Title: Rftn2 (Raftlin-2) in Mus musculus

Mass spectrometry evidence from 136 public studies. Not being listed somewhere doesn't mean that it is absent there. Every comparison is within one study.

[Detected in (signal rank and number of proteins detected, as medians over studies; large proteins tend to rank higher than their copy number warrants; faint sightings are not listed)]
neural stem cells: #790 of 1500 (1 study)
cerebellum: #1700 of 5500 (7 studies, 1400 to 3700)
hypothalamus: #1900 of 6300 (5 studies, 920 to 3400)
cortex: #2300 of 6700 (1 study)
corpus callosum: #2000 of 5100 (2 studies, 1200 to 2900)
brain: #2300 of 5800 (32 studies, middle half 2000 to 2700)
hippocampus: #2100 of 4800 (29 studies, middle half 1900 to 2500)
prefrontal cortex: #2300 of 5600 (4 studies, 1800 to 2900)
thalamus: #2900 of 8800 (1 study)
cerebral cortex: #2600 of 6500 (10 studies, middle half 2100 to 3200)
forebrain: #2800 of 7600 (1 study)
C2C12 myotubes: #2500 of 5300 (2 studies, 2500 to 2600)
ventral tegmental area: #2000 of 3200 (1 study)
retina: #3100 of 7300 (3 studies, 2800 to 4800)
astrocytes: #2800 of 6200 (1 study)
spinal cord stem cell cultures: #2500 of 4900 (1 study)
striatum: #2700 of 5400 (6 studies, 1800 to 3200)
frontal cortex: #2400 of 4200 (1 study)
cortical astrocytes: #3000 of 6500 (1 study)
midbrain: #2800 of 5100 (1 study)
aorta: #2800 of 4800 (1 study)
nucleus accumbens: #3200 of 5400 (1 study)
fibroblasts: #3800 of 7900 (1 study)
circle of Willis: #2700 of 4000 (1 study)
dentate gyrus: #3100 of 4700 (1 study)
hippocampal neurons: #3900 of 7300 (2 studies, 3700 to 4100)
kidney: #3700 of 6300 (2 studies, 3300 to 4000)
C2C12 cells: #4300 of 7200 (1 study)
sciatic nerve: #4400 of 6700 (2 studies, 3800 to 4900)
dorsal root ganglion: #4700 of 7900 (3 studies, 3500 to 5100)
lung: #4900 of 7900 (5 studies, 3400 to 6100)
glomeruli: #5500 of 9700 (1 study)
embryonic fibroblasts: #5600 of 8800 (1 study)
kidney glomerulus: #5700 of 8800 (1 study)
thoracic aorta: #5500 of 7900 (1 study)

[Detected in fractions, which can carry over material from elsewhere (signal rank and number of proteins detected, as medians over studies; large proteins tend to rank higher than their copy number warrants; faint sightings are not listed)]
brain, extracellular vesicles: #530 of 3700 (1 study)
striatum, synaptosomes: #1500 of 7800 (1 study)
brain, membranes: #1200 of 4300 (2 studies, 1100 to 1300)
hippocampus, synaptosomes: #1700 of 6400 (2 studies, 1300 to 2200)

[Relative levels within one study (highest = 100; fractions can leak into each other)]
brain 100, liver 33, kidney 19
brain 100, liver 25, kidney 15
brain 100, lung 29, stomach 27, large intestine 24
dorsal spinal cord 100, sciatic nerve 46, dorsal root ganglion 34

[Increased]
4 weeks vs 1 week of age, in brain of C57BL/6J mice: 2.3× (n=9)
4 weeks vs 1 week of age, in kidney of C57BL/6J mice: 3.5× (n=10)

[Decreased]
LPS and IL-4 (24 h) vs naive, in CD19+ B cells sorted from lymph nodes of adult C57BL/6 mice: 1.9× (n=3)
anti-CD40 + IL-4 (40 h) vs naive, in B cells purified from lymph nodes of adult C57BL/6 mice: quantified only in naive (n=3)
anti-IgM (40 h) vs naive, in B cells purified from lymph nodes of adult C57BL/6 mice: quantified only in naive (n=3)
anti-IgM + anti-CD40 (40 h) vs naive, in B cells purified from lymph nodes of adult C57BL/6 mice: quantified only in naive (n=3)
anti-IgM + anti-CD40 + IL-4 (40 h) vs naive, in B cells purified from lymph nodes of adult C57BL/6 mice: quantified only in naive (n=3)
anti-IgM + IL-4 (40 h) vs naive, in B cells purified from lymph nodes of adult C57BL/6 mice: quantified only in naive (n=3)
sorafenib vs DMSO, in C2C12 mouse myotubes: 2× (n=3)
DSS colitis day 80 vs healthy, in decellularized extracellular matrix of colon from mice: 5.6× (n=5)

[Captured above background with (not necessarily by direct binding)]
astrocyte TurboID pull-down vs tdTomato control pull-down, both PBS-injected, in streptavidin pull-downs of biotinylated proteins from cortex of adult mice with astrocyte-specific AAV expression: 3.6× (n=3)
astrocyte TurboID pull-down vs tdTomato control pull-down, both LPS-injected, in streptavidin pull-downs of biotinylated proteins from cortex of adult mice with astrocyte-specific AAV expression: 4.6× (n=3)

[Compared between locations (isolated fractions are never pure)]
isolated brain endothelial cells vs full brain tissue, in Mus musculus: 6.1× lower (n=4)
dorsal spinal cord vs dorsal root ganglia, in Mus musculus: 3× higher (n=6)
kidney vs brain, in Mus musculus: 5.3× lower (n=2)
kidney vs brain, in Mus musculus: 6.8× lower (n=2)
liver vs brain, in Mus musculus: 3× lower (n=2)
liver vs brain, in Mus musculus: 4.1× lower (n=2)
lung vs liver, ZT7, in Mus musculus nuclear extract: quantified only in Lung ZT7 (n=3)
lung vs liver, ZT10, in Mus musculus nuclear extract: quantified only in Lung ZT10 (n=3)

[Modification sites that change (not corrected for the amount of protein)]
S228 phosphorylation (Q8CHX7): pilocarpine-induced status epilepticus vs mock treatment, both 24 h after, diazepam given to both, in hippocampus of adult male C57BL/6N mice: 1.5× higher (n=4)
S429 phosphorylation (Q8CHX7): TNF vs untreated, both unstimulated, in mouse 3T3-L1 adipocytes differentiated in culture: 2.7× lower (n=4)
S469 phosphorylation (Q8CHX7): pilocarpine-induced status epilepticus vs mock treatment, both 4 h after, diazepam given to both, in hippocampus of adult male C57BL/6N mice: 1.4× higher (n=4)
T401 phosphorylation (Q8CHX7): pilocarpine-induced status epilepticus vs mock treatment, both 4 h after, diazepam given to both, in hippocampus of adult male C57BL/6N mice: 1.6× lower (n=4)